== Zymomonas mobilis ZMO0162, Protein TolR ==

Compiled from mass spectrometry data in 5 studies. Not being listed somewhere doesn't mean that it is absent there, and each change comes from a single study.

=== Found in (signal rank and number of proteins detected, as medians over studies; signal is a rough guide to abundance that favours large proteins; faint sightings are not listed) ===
* cultured cells [no. 690 of 1500 (5 studies, 630 to 870)]

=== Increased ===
* cellobiose-adapted growth vs glucose growth, in extracellular fraction (culture supernatant) of Zymomonas mobilis ZM4 expressing Caulobacter crescentus glycosyl hydrolase GH3: 2-fold (n=3)

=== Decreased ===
* 50% hydrolysate vs minimal medium, in Zymomonas mobilis ZM4 cultures grown anaerobically: 2.2-fold (n=3)
* 100% hydrolysate vs minimal medium, in Zymomonas mobilis ZM4 cultures grown anaerobically: 3.5-fold (n=3)